**CHL1 (cell adhesion molecule L1-like), Equus caballus [A0A3Q2I4G5]**

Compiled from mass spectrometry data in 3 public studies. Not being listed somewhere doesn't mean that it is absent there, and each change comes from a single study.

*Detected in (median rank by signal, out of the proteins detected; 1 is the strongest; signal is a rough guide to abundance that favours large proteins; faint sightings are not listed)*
* right atrium | rank 2400 of 4800 (1 study)
* left atrium | rank 2500 of 3800 (2 studies, 2100 to 2900)

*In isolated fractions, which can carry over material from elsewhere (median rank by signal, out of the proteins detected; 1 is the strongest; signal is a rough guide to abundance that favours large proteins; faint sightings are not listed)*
* blood plasma, depleted of abundant proteins | rank 230 of 930 (1 study)